# PHC2, Polyhomeotic homolog 2 in Chlorocebus sabaeus [A0A0D9S7V1]

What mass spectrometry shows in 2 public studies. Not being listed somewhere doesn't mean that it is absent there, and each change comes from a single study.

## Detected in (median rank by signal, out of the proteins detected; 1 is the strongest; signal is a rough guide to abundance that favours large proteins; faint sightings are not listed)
* COS-7 cells [no. 2300 of 7900 (1 study)]
* Vero E6 cells (Chlorocebus sabaeus with Severe acute respiratory syndrome coronavirus 2) [no. 2200 of 6100 (1 study)]
* Vero E6 cells [no. 2300 of 6100 (1 study)]